# Proteome of parental Plasmodium falciparum 3D7 DiCre blood-stage parasites (DMSO control, 24 h) (1 to 407 of 3663)

This sample is the parental P. falciparum 3D7 line expressing the rapamycin-inducible DiCre recombinase, with no floxed gene. It serves as the background for conditional knockouts of Cullin-RING ligase components. Parasites were grown in human erythrocytes, treated with DMSO vehicle and collected at the 24 h time point after saponin release from host cells.

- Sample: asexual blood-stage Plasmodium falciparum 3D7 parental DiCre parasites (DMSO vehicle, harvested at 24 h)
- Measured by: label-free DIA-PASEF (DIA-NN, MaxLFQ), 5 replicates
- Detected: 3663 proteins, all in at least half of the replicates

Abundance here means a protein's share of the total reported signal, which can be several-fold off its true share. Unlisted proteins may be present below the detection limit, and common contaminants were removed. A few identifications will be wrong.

- PF3D7_1357000 Elongation factor 1-alpha — 1.1%
- PF3D7_0617800 Histone H2A — 0.82%
- OAT Ornithine aminotransferase — 0.82%
- PF3D7_0714000 Histone H2B — 0.79%
- PF3D7_1105400 40S ribosomal protein S4 — 0.78%
- PF3D7_0322000 Peptidyl-prolyl cis-trans isomerase — 0.73%
- PF3D7_1324900 L-lactate dehydrogenase — 0.72%
- ALBA1 DNA/RNA-binding protein ALBA1 — 0.71%
- PF3D7_1105000 Histone H4 — 0.68%
- ENO Enolase — 0.63%
- PF3D7_1462800 Glyceraldehyde-3-phosphate dehydrogenase — 0.63%
- PF3D7_1309100 60S ribosomal protein L24, putative — 0.62%
- PF3D7_0818900 Heat shock 70 kDa protein — 0.62%
- PF3D7_1012400 Hypoxanthine phosphoribosyltransferase — 0.62%
- PF3D7_1105100 Histone H2B — 0.6%
- PF3D7_0917900 Endoplasmic reticulum chaperone BIP — 0.6%
- PF3D7_0708400 Heat shock protein 90 — 0.59%
- PGK Phosphoglycerate kinase — 0.55%
- PF3D7_0827900 Protein disulfide-isomerase — 0.55%
- PF3D7_1323100 60S ribosomal protein L6, putative — 0.53%
- PF3D7_0520000 40S ribosomal protein S9, putative — 0.51%
- PF3D7_0320900 Histone H2A — 0.5%
- ALBA3 Endonuclease ALBA3 — 0.49%
- PF3D7_0422400 40S ribosomal protein S19 — 0.49%
- PMT Phosphoethanolamine N-methyltransferase — 0.47%
- PF3D7_1117700 GTP-binding nuclear protein — 0.47%
- PF3D7_0316800 40S ribosomal protein S15A, putative — 0.47%
- PF3D7_1126200 40S ribosomal protein S18, putative — 0.47%
- PF3D7_0507100 Large ribosomal subunit protein uL4 — 0.45%
- PF3D7_1134000 Heat shock protein 70 — 0.43%
- PF3D7_0626800 Pyruvate kinase — 0.43%
- RPS2 Small ribosomal subunit protein uS2 — 0.42%
- PF3D7_0710600 60S ribosomal protein L34 — 0.41%
- PF3D7_1370300 Membrane associated histidine-rich protein 1 — 0.41%
- PF3D7_1451100 Elongation factor 2 — 0.4%
- PF3D7_0618300 60S ribosomal protein L27a, putative — 0.4%
- PF3D7_1011800 PRE-binding protein — 0.39%
- PF3D7_1465900 40S ribosomal protein S3 — 0.39%
- PF3D7_0102200 Ring-infected erythrocyte surface antigen — 0.39%
- RPS3A Small ribosomal subunit protein eS1 — 0.39%
- PF3D7_1342000 40S ribosomal protein S6 — 0.39%
- PF3D7_0501200 Parasite-infected erythrocyte surface protein — 0.39%
- PF3D7_1447000 Small ribosomal subunit protein uS5 — 0.39%
- PF3D7_1468700 RNA helicase — 0.39%
- PF3D7_0813900 40S ribosomal protein S16, putative — 0.39%
- 14-3-3I 14-3-3 protein I — 0.39%
- PF3D7_1471100 Exported protein 2 — 0.38%
- PF3D7_1441200 60S ribosomal protein L1, putative — 0.37%
- PF3D7_1120100 Phosphoglycerate mutase — 0.37%
- PF3D7_0401800 Plasmodium RESA N-terminal domain-containing protein — 0.37%
- PF3D7_1222300 Endoplasmin, putative — 0.36%
- ALBA4 DNA/RNA-binding protein ALBA4 — 0.36%
- PF3D7_1460700 60S ribosomal protein L27 — 0.36%
- PF3D7_0517000 60S ribosomal protein L12, putative — 0.36%
- PF3D7_1424100 60S ribosomal protein L5, putative — 0.35%
- ALBA2 DNA/RNA-binding protein ALBA2 — 0.35%
- PF3D7_0610400 Histone H3 — 0.34%
- PF3D7_1124900 60S ribosomal protein L35, putative — 0.34%
- PF3D7_1027800 60S ribosomal protein L3 — 0.34%
- PF3D7_1408600 40S ribosomal protein S8 — 0.33%
- PF3D7_0500800 Mature parasite-infected erythrocyte surface antigen — 0.33%
- FBPA Fructose-bisphosphate aldolase — 0.33%
- PF3D7_1352500 Thioredoxin-related protein, putative — 0.33%
- PF3D7_1358800 40S ribosomal protein S15 — 0.32%
- TPI Triosephosphate isomerase — 0.32%
- PF3D7_0516200 40S ribosomal protein S11 — 0.32%
- PF3D7_1365900 Ubiquitin-60S ribosomal protein L40 — 0.31%
- PF3D7_1104400 Thioredoxin-like mero protein — 0.31%
- PF3D7_0519400 40S ribosomal protein S24 — 0.31%
- PF3D7_1338200 60S ribosomal protein L6, putative — 0.31%
- PF3D7_0813300 Nucleoplasmin-like domain-containing protein — 0.31%
- PF3D7_0821700 Large ribosomal subunit protein eL22 — 0.31%
- ADA Adenosine deaminase — 0.3%
- PF3D7_0306900 40S ribosomal protein S23, putative — 0.3%
- PF3D7_0919000 Nucleosome assembly protein — 0.3%
- PF3D7_1456800 H(+)-exporting diphosphatase — 0.3%
- PF3D7_1203700 Nucleosome assembly protein — 0.3%
- PF3D7_1130200 60S acidic ribosomal protein P0 — 0.29%
- PF3D7_1426000 60S ribosomal protein L21 — 0.29%
- PF3D7_1351400 Large ribosomal subunit protein uL22 — 0.28%
- PMIII Plasmepsin III — 0.27%
- PF3D7_0814000 60S ribosomal protein L13 — 0.27%
- PF3D7_0925900 Parasitophorous vacuolar protein 5, putative — 0.27%
- PF3D7_0415900 Ribosomal protein L15 — 0.27%
- PF3D7_1229400 L-dopachrome isomerase — 0.27%
- PF3D7_1121600 Exported protein 1 — 0.26%
- ERC Endoplasmic reticulum-resident calcium binding protein — 0.26%
- PF3D7_0614500 60S ribosomal protein L19 — 0.26%
- PF3D7_1317800 40S ribosomal protein S19 — 0.26%
- PF3D7_1414300 60S ribosomal protein L10, putative — 0.26%
- PF3D7_1004000 60S ribosomal protein L13, putative — 0.25%
- PF3D7_1038000.2 Antigen UB05 — 0.25%
- PF3D7_0719700 40S ribosomal protein S10, putative — 0.25%
- PF3D7_0826700 Receptor for activated c kinase — 0.25%
- PF3D7_1144000 40S ribosomal protein S21 — 0.25%
- PF3D7_1424400 60S ribosomal protein L7a — 0.25%
- RPS12 Small ribosomal subunit protein eS12 — 0.25%
- MSP1 Merozoite surface protein 1 — 0.25%
- M1AAP Aminopeptidase N — 0.24%
- PF3D7_1341200 60S ribosomal protein L18a — 0.24%
- PF3D7_0922200 S-adenosylmethionine synthase — 0.24%
- LAP Leucine aminopeptidase — 0.24%
- PF3D7_0619400 Cell division cycle protein 48 homologue, putative — 0.23%
- PF3D7_1242700 40S ribosomal protein S17, putative — 0.23%
- PF3D7_1431700 60S ribosomal protein L14, putative — 0.23%
- PF3D7_1006800 Single-strand telomeric DNA-binding protein GBP2, putative — 0.22%
- PF3D7_1224300 Polyadenylate-binding protein — 0.22%
- NT1 Nucleoside transporter 1 — 0.22%
- PF3D7_1037300 ADP/ATP translocase — 0.22%
- PF3D7_1338300 Elongation factor 1-gamma, putative — 0.22%
- ACT1 Actin-1 — 0.21%
- PF3D7_1331800 60S ribosomal protein L23, putative — 0.21%
- PF3D7_0936800 Plasmodium RESA N-terminal domain-containing protein — 0.21%
- P113 Surface protein P113 — 0.2%
- PF10_0084 Tubulin beta chain — 0.2%
- PF3D7_1346100 Protein transport protein SEC61 subunit alpha — 0.2%
- FP2A Falcipain-2a — 0.2%
- PF3D7_0702500 Uncharacterized protein — 0.2%
- PF3D7_0702400 Small exported membrane protein 1 — 0.2%
- PF3D7_0915400 Probable ATP-dependent 6-phosphofructokinase — 0.2%
- PF3D7_0317600 40S ribosomal protein S11, putative — 0.2%
- PF3D7_1142500 60S ribosomal protein L28 — 0.19%
- PF3D7_1142600 60S ribosomal protein L35ae, putative — 0.19%
- PF3D7_1027300 Peroxiredoxin — 0.19%
- PF3D7_1302800 40S ribosomal protein S7 — 0.19%
- PF3D7_1103100 60S acidic ribosomal protein P1, putative — 0.18%
- PF3D7_1115600 Peptidyl-prolyl cis-trans isomerase — 0.18%
- PF3D7_1202900 High mobility group protein B1 — 0.18%
- PF3D7_1010300 Succinate dehydrogenase subunit 4, putative — 0.18%
- RPL44 Large ribosomal subunit protein eL42 — 0.18%
- PF3D7_1434800 Mitochondrial acidic protein MAM33, putative — 0.17%
- RhopH3 High molecular weight rhoptry protein 3 — 0.17%
- PF3D7_1129100 Parasitophorous vacuolar protein 1 — 0.17%
- PF3D7_0817900 High mobility group protein B2 — 0.17%
- PF3D7_1130100 60S ribosomal protein L38 — 0.17%
- PF3D7_0608700 T-complex protein 1 subunit zeta — 0.17%
- PF3D7_1325100 ribose-phosphate diphosphokinase — 0.17%
- PF3D7_0617200 Nuclear segregation protein — 0.17%
- GAP50 Glideosome-associated protein 50 — 0.16%
- PF3D7_1219100 Clathrin heavy chain — 0.16%
- PF3D7_1421200 40S ribosomal protein S25 — 0.16%
- PF3D7_0923900 Polyadenylate-binding protein 2, putative — 0.16%
- PF3D7_1407100 rRNA 2'-O-methyltransferase fibrillarin — 0.16%
- ARF1 ADP-ribosylation factor 1 — 0.16%
- PF3D7_0708800 Heat shock protein 110 — 0.16%
- PF3D7_1308300 40S ribosomal protein S27 — 0.16%
- PF3D7_1117300 Uncharacterized protein — 0.16%
- PF3D7_1460300 60S ribosomal protein L29 — 0.16%
- RhopH2 High molecular weight rhoptry protein 2 — 0.16%
- PF3D7_1015600 Heat shock protein 60 — 0.15%
- PF3D7_1461300 40S ribosomal protein S28e, putative — 0.15%
- PMII Plasmepsin II — 0.15%
- PF3D7_0601200 Pfmc-2TM Maurer's cleft two transmembrane protein — 0.15%
- PF3D7_0306800 CCT-beta — 0.15%
- PF3D7_1359400 CUGBP Elav-like family member 1 — 0.15%
- pdx1 Pyridoxal 5'-phosphate synthase subunit Pdx1 — 0.15%
- PF3D7_0903900 60S ribosomal protein L32 — 0.15%
- PF3D7_0307200 60S ribosomal protein L7, putative — 0.15%
- PF3D7_0503300 Serine/arginine-rich splicing factor 12 — 0.15%
- PF3D7_0516900 60S ribosomal protein L2 — 0.15%
- PNP Purine nucleoside phosphorylase — 0.15%
- PF3D7_0523000 Multidrug resistance protein 1 — 0.15%
- PF3D7_0424600 Plasmodium RESA N-terminal domain-containing protein — 0.15%
- PF3D7_1428300 Proliferation-associated protein 2g4, putative — 0.14%
- PF3D7_1003500 Small ribosomal subunit protein uS10 — 0.14%
- PMI Plasmepsin I — 0.14%
- PF3D7_1437900 HSP40, subfamily A — 0.14%
- PF3D7_1432100 Voltage-dependent anion-selective channel protein, putative — 0.14%
- AK1 Adenylate kinase 1 — 0.14%
- GBP130 Glycophorin-binding protein 130 — 0.14%
- PF3D7_0525100 Long-chain-fatty-acid--CoA ligase — 0.14%
- PF3D7_1105800 Uncharacterized protein — 0.14%
- PF3D7_1118200 Heat shock protein 90, putative — 0.14%
- PF14_0257 Acidic leucine-rich nuclear phosphoprotein 32-related protein — 0.14%
- APP Aminopeptidase P — 0.14%
- PF3D7_0621800 Nascent polypeptide-associated complex subunit alpha, putative — 0.14%
- PF3D7_0532100 Early transcribed membrane protein 5 — 0.14%
- PF3D7_0721100 Uncharacterized protein — 0.14%
- PF3D7_1341300 60S ribosomal protein L18-2, putative — 0.14%
- PF3D7_1232100 60 kDa chaperonin — 0.13%
- PF3D7_1410400 Rhoptry-associated protein 1 — 0.13%
- PF3D7_0935800 Cytoadherence linked asexual protein 9 — 0.13%
- Pfn Profilin — 0.13%
- PF3D7_1123900 H/ACA ribonucleoprotein complex subunit 2 — 0.13%
- PF3D7_1206200 Eukaryotic translation initiation factor 3 subunit C — 0.13%
- PFE1050w Adenosylhomocysteinase — 0.13%
- PF3D7_1473200 DnaJ protein, putative — 0.13%
- PF3D7_1344200 Endoplasmic reticulum chaperone GRP170 — 0.13%
- PF3D7_0624000 Phosphotransferase — 0.13%
- PF3D7_0608500 Proteasome subunit alpha type-2 — 0.12%
- PF3D7_0209800 RNA helicase — 0.12%
- PF3D7_1002400.2 Transformer-2 protein homolog beta, putative — 0.12%
- PF3D7_0217800 40S ribosomal protein S26 — 0.12%
- PF3D7_1237700 TMEM205-like domain-containing protein — 0.12%
- PF3D7_0823200 RNA-binding protein, putative — 0.12%
- PF3D7_1323400 60S ribosomal protein L23 — 0.12%
- PF3D7_0807300 Ras-related protein Rab-18 — 0.12%
- PF3D7_1130400 26S protease regulatory subunit 6A, putative — 0.12%
- PF3D7_1116800 Heat shock protein 101 — 0.12%
- PMIV Plasmepsin IV — 0.12%
- PF3D7_0302200 Cytoadherence linked asexual protein 3.2 — 0.12%
- MAL3P3.19 Large ribosomal subunit protein P2 — 0.12%
- PF3D7_1453700 HSP90 co-chaperone p23 — 0.12%
- PF3D7_0935900 Ring-exported protein 1 — 0.11%
- PF3D7_0517300 Serine/arginine-rich splicing factor 1 — 0.11%
- PF3D7_0320300 T-complex protein 1 subunit epsilon — 0.11%
- PF3D7_0406100 Vacuolar proton pump subunit B — 0.11%
- PF3D7_0914700 Major facilitator superfamily-related transporter, putative — 0.11%
- PF3D7_1436300 Translocon component PTEX150 — 0.11%
- INO1 Inositol-3-phosphate synthase 1 — 0.11%
- PF3D7_0524000 Karyopherin beta — 0.11%
- PF3D7_0823800 DnaJ protein, putative — 0.11%
- PF3D7_0831400 Plasmodium RESA N-terminal domain-containing protein — 0.11%
- PF3D7_1416500 Glutamate dehydrogenase — 0.11%
- PF3D7_0810800 Hydroxymethyldihydropterin pyrophosphokinase-dihydropteroate synthase — 0.11%
- PF3D7_1412300 Nuclear transport factor 2 — 0.11%
- PF3D7_1033400 Haloacid dehalogenase-like hydrolase — 0.11%
- PF3D7_1357800 T-complex protein 1 subunit delta — 0.11%
- AQP Aquaglyceroporin — 0.1%
- PF3D7_1033200 Early transcribed membrane protein 10.2 — 0.1%
- PF3D7_0627500 Protein DJ-1 — 0.1%
- PF3D7_0803800 Proteasome subunit beta — 0.1%
- PF3D7_0512600 Ras-related protein Rab-1B — 0.1%
- PF3D7_1129000 Spermidine synthase — 0.1%
- PF3D7_0532300 Plasmodium RESA N-terminal domain-containing protein — 0.1%
- PF3D7_0903200 Ras-related protein RAB7 — 0.1%
- PF3D7_0831700 Heat shock 70 kDa protein — 0.1%
- PF3D7_0913200 Elongation factor 1-beta — 0.1%
- PF3D7_0402000 Plasmodium RESA N-terminal domain-containing protein — 0.1%
- PF3D7_0315100 Eukaryotic translation initiation factor 4E — 0.1%
- Q8IAM2 — 0.1%
- PF3D7_1204300 Eukaryotic translation initiation factor 5A — 0.1%
- PF3D7_1436000 Glucose-6-phosphate isomerase — 0.1%
- PF3D7_1439800 Vesicle-associated membrane protein, putative — 0.1%
- PF3D7_0517700 Eukaryotic translation initiation factor 3 subunit B — 0.1%
- SERA5 Serine-repeat antigen protein 5 — 0.1%
- TRX1 Thioredoxin 1 — 0.099%
- PF3D7_0312800 60S ribosomal protein L26, putative — 0.098%
- PF3D7_0316600 Formate-nitrite transporter — 0.098%
- SHMT Serine hydroxymethyltransferase — 0.096%
- PF3D7_0528200 Eukaryotic translation initiation factor 3 subunit E — 0.096%
- PF3D7_1004400 RNA-binding protein, putative — 0.095%
- PF3D7_1419700 eIF3h C-terminal domain-containing protein — 0.095%
- PF3D7_1019400 60S ribosomal protein L30e, putative — 0.095%
- PF3D7_0501300 Skeleton-binding protein 1 — 0.094%
- PF3D7_1444300 1-acyl-sn-glycerol-3-phosphate acyltransferase, putative — 0.094%
- PF3D7_1330800 RNA-binding protein, putative — 0.094%
- ATP4 P-type sodium-transporting ATPase4 — 0.094%
- DPAP1 Dipeptidyl aminopeptidase 1 — 0.093%
- PF3D7_1226300 Haloacid dehalogenase-like hydrolase, putative — 0.093%
- PF3D7_0721600 40S ribosomal protein S5, putative — 0.092%
- PF3D7_1201000 Plasmodium RESA N-terminal domain-containing protein — 0.091%
- Q8IL80 — 0.09%
- PCNA1 Proliferating cell nuclear antigen 1 — 0.09%
- PF3D7_1129900 Major facilitator superfamily-related transporter, putative — 0.09%
- PF3D7_0815600 Eukaryotic translation initiation factor 3 subunit G — 0.09%
- PF3D7_0527500 Hsc70-interacting protein — 0.09%
- PF07_0047 Putative cell division cycle ATPase — 0.089%
- ACT2 Actin-2 — 0.089%
- PF3D7_0716800 Eukaryotic translation initiation factor 3 subunit I — 0.089%
- PF3D7_1149000 Antigen 332, DBL-like protein — 0.086%
- PF3D7_1108700 DnaJ homolog subfamily C member 16 — 0.086%
- PF3D7_1311500 26S protease regulatory subunit 7, putative — 0.086%
- PF3D7_1208300 Acyl carrier protein, mitochondrial, putative — 0.085%
- PF3D7_1109900 60S ribosomal protein L36 — 0.085%
- PF3D7_0916700 RNA-binding protein musashi, putative — 0.085%
- PF3D7_1239700 ATP-dependent zinc metalloprotease FTSH 1 — 0.084%
- PF3D7_1134100 protein disulfide-isomerase — 0.084%
- PF3D7_0629200 DnaJ protein, putative — 0.084%
- HOP Hsp70-Hsp90 organising protein — 0.084%
- PF3D7_1007900 Eukaryotic translation initiation factor 3 subunit D — 0.082%
- PF3D7_0811600 Uncharacterized protein — 0.082%
- TCTP Translationally-controlled tumor protein homolog — 0.082%
- PF3D7_1403900 Serine/threonine protein phosphatase CPPED1, putative — 0.082%
- PF3D7_1124600 ethanolamine kinase — 0.081%
- PF3D7_0519700 FoP domain-containing protein, putative — 0.081%
- PF3D7_1144900 Ras-related protein Rab-6 — 0.081%
- GR Glutathione reductase — 0.081%
- PF3D7_1124700 GrpE protein homolog — 0.08%
- PF3D7_0108000 Proteasome subunit beta — 0.08%
- PF3D7_1470900 Proteasome subunit beta — 0.079%
- PF11_0207 Uncharacterized protein PF3D7_1120000 — 0.079%
- PF3D7_0810600 RNA helicase — 0.079%
- FLN Falcilysin — 0.079%
- PF3D7_0105200 Heptatricopeptide repeat and RAP domain-containing protein, putative — 0.079%
- PF3D7_0722400 Obg-like ATPase 1 — 0.078%
- PF3D7_1229500 T-complex protein 1 subunit gamma — 0.078%
- PF3D7_0517400 FACT complex subunit — 0.077%
- TRX2 Thioredoxin 2 — 0.076%
- PF3D7_0518300 Proteasome subunit beta — 0.075%
- PF3D7_1145400 Dynamin-like protein — 0.075%
- PF3D7_1353800 Proteasome subunit alpha type — 0.075%
- PF3D7_0719600 60S ribosomal protein L11a, putative — 0.075%
- HT1 Hexose transporter 1 — 0.075%
- vapA V-type proton ATPase catalytic subunit A — 0.074%
- PF3D7_0214000 T-complex protein 1 subunit theta — 0.074%
- PF3D7_1252100 Rhoptry neck protein 3 — 0.074%
- PF3D7_1118500 Nucleolar protein 56 — 0.074%
- PF3D7_0824400 Nucleoside transporter 2 — 0.074%
- PF3D7_1350100 Lysine--tRNA ligase — 0.074%
- PF3D7_0819600 Ubiquitin-like domain-containing protein — 0.073%
- PF3D7_0413600 26S protease regulatory subunit 6B, putative — 0.073%
- PF3D7_1212700 Eukaryotic translation initiation factor 3 subunit A — 0.073%
- PF3D7_1136300 Tudor staphylococcal nuclease — 0.073%
- PF3D7_0319600 Elongation factor 1-delta, putative — 0.073%
- PF3D7_1353900 Proteasome subunit alpha type — 0.073%
- PF3D7_1108400 non-specific serine/threonine protein kinase — 0.072%
- PFE0165w Cofilin/actin-depolymerizing factor homolog 1 — 0.072%
- PF3D7_1304500 Small heat shock protein, putative — 0.072%
- PF3D7_0310600.1 Eukaryotic translation initiation factor 3 subunit K — 0.071%
- PF3D7_0918300 Eukaryotic translation initiation factor 3 subunit F, putative — 0.071%
- PF3D7_0731600 Acyl-CoA synthetase — 0.071%
- PF3D7_1366500 Nucleoside diphosphate kinase — 0.071%
- PF3D7_1445900 RNA helicase — 0.07%
- PF3D7_1212000 Glutathione peroxidase — 0.07%
- PF3D7_0416800 Small GTP-binding protein sar1 — 0.07%
- PF3D7_1404900 Uncharacterized protein — 0.069%
- PF3D7_0903700 Tubulin alpha chain — 0.069%
- PF3D7_0919400 Protein disulfide isomerase — 0.069%
- PF3D7_1320600 Ras-related protein Rab-11A — 0.069%
- CRT Chloroquine resistance transporter — 0.069%
- PF3D7_0108500 ELM2 domain-containing protein — 0.069%
- PF3D7_0929200 RNA-binding protein, putative — 0.069%
- PF3D7_0727400 Proteasome subunit alpha type — 0.068%
- PF3D7_1028400 Ribosome production factor 2 homolog — 0.068%
- MAL3P3.6 T-complex protein 1 subunit eta — 0.068%
- PF3D7_1205600 Tetratricopeptide repeat protein, putative — 0.067%
- PF3D7_0821000 Dynamin N-terminal domain-containing protein — 0.067%
- PF3D7_1246800 Signal recognition particle receptor subunit beta — 0.067%
- PF3D7_0501600 Rhoptry-associated protein 2 — 0.066%
- PF3D7_0320800 RNA helicase — 0.066%
- PF3D7_1417800 DNA replication licensing factor MCM2 — 0.066%
- PF3D7_1231100 Ras-related protein Rab-2 — 0.065%
- PF3D7_1318800 Translocation protein SEC63, putative — 0.065%
- PF3D7_1034900 methionine--tRNA ligase — 0.065%
- PF3D7_0302900 Exportin-1, putative — 0.065%
- PF3D7_0220000 Circumsporozoite protein — 0.065%
- M18AAP Aspartyl aminopeptidase — 0.064%
- PF3D7_0220200 Uncharacterized protein — 0.064%
- PF3D7_0801000 Plasmodium RESA N-terminal domain-containing protein — 0.064%
- PTP7 EMP1 trafficking protein-7 — 0.063%
- PF3D7_0106300 P-type Ca(2+) transporter — 0.063%
- PF3D7_0211800 asparagine--tRNA ligase — 0.063%
- PF3D7_0503800 60S ribosomal protein L31 — 0.062%
- PF3D7_0936000 Ring-exported protein 2 — 0.062%
- PF3D7_1022400 Serine/arginine-rich splicing factor 4 — 0.062%
- FKBP35 Peptidyl-prolyl cis-trans isomerase FKBP35 — 0.062%
- PF3D7_1135400 Uncharacterized protein — 0.062%
- PF3D7_1344800 aspartate carbamoyltransferase — 0.061%
- PF3D7_1137300 CLPTM1 domain-containing protein, putative — 0.061%
- PF3D7_1149400 Uncharacterized protein — 0.061%
- FP3 Falcipain-3 — 0.061%
- PF3D7_1248900 26S protease regulatory subunit 8, putative — 0.061%
- PF3D7_0419600 Ran-specific GTPase-activating protein 1, putative — 0.061%
- PF3D7_0703500 Erythrocyte membrane-associated antigen — 0.061%
- PF3D7_1015800 Ribonucleoside-diphosphate reductase small chain, putative — 0.06%
- PF3D7_1132200 T-complex protein 1 subunit alpha — 0.06%
- PF3D7_1454700 6-phosphogluconate dehydrogenase, decarboxylating — 0.06%
- PF3D7_1464700 V-type proton ATPase subunit — 0.059%
- PF3D7_1410600 protein-synthesizing GTPase — 0.059%
- PF3D7_1451800 Sortilin — 0.059%
- PF3D7_0907700 Proteasome activator 28 subunit beta, putative — 0.059%
- PF3D7_1353100 Uncharacterized protein — 0.059%
- SEY1 Protein SEY1 homolog — 0.059%
- PF3D7_1036900 Uncharacterized protein — 0.058%
- PF3D7_1106000 RuvB-like helicase — 0.058%
- PF3D7_1345700 Isocitrate dehydrogenase [NADP] — 0.058%
- PF3D7_0205900 26S proteasome regulatory subunit RPN1, putative — 0.058%
- PFC0245c Protein DOP1 homolog PFC0245c — 0.058%
- PF3D7_1357900 Pyrroline-5-carboxylate reductase, putative — 0.057%
- PF3D7_1426100 Nascent polypeptide-associated complex subunit beta — 0.057%
- PF3D7_1018200 Serine/threonine-protein phosphatase — 0.057%
- PF3D7_1462300 GTP-binding protein, putative — 0.057%
- PF3D7_0812400 Importin subunit alpha — 0.057%
- GMPS GMP synthase [glutamine-hydrolyzing] — 0.056%
- Pfs16 Parasitophorous vacuole membrane protein S16 — 0.056%
- PF3D7_1010600 Eukaryotic translation initiation factor 2 subunit beta — 0.056%
- PF3D7_0807500 Proteasome subunit alpha type-6, putative — 0.055%
- PF92 Merozoite surface protein P92 — 0.055%
- PF3D7_1360900.1 RNA-binding protein, putative — 0.055%
- PF3D7_0912400 Alkaline phosphatase, putative — 0.055%
- proRS Proline--tRNA ligase — 0.055%
- PF3D7_0114100 Pfmc-2TM Maurer's cleft two transmembrane protein — 0.055%
- PF3D7_0813400 Uncharacterized protein — 0.055%
- PF3D7_1459400 Uncharacterized protein — 0.055%
- PF3D7_1441400 FACT complex subunit SSRP1 — 0.055%
- PF3D7_1317100 DNA helicase — 0.055%
- PF3D7_1129200 26S proteasome regulatory subunit RPN7, putative — 0.054%
- CK1 Casein kinase I — 0.054%
- VIT Vacuolar iron transporter — 0.054%
- PFE1445c T-cell immunomodulatory protein homolog — 0.054%
- PF3D7_0919100 DnaJ protein, putative — 0.054%
- PF3D7_0605100 RNA-binding protein, putative — 0.054%
- MSP9 Merozoite surface protein 9 — 0.054%
- PF3D7_0612100 Eukaryotic translation initiation factor 3 subunit L — 0.053%
- PF3D7_1236100 Clustered-asparagine-rich protein — 0.053%
- PF3D7_0607000 Eukaryotic translation initiation factor 5B — 0.053%
- PF3D7_1105600 Translocon component PTEX88 — 0.053%
- PF3D7_0716300 CCAAT-box DNA binding protein subunit B — 0.053%
- PF3D7_1012900 Autophagy-related protein 18 — 0.052%
- PF3D7_1423700 NTF2 domain-containing protein — 0.052%
- PF3D7_1211400 Heat shock protein DNAJ homologue Pfj4 — 0.052%
- PF3D7_0819900 U6 snRNA-associated Sm-like protein LSm3, putative — 0.052%
- PF3D7_1427300 t-SNARE coiled-coil homology domain-containing protein — 0.052%
- PF3D7_1014700 Prohibitin — 0.052%
- PF3D7_1242800 Rab GDP dissociation inhibitor — 0.052%
- PF3D7_1140100 V-type proton ATPase subunit F — 0.052%

Abundant housekeeping proteins lead the list: elongation factors 1-alpha and 2, histones, ribosomal proteins, HSP70, HSP90, endoplasmin and glycolytic enzymes. Ornithine aminotransferase and phosphoethanolamine N-methyltransferase, both highly expressed in blood-stage parasites, also rank near the top.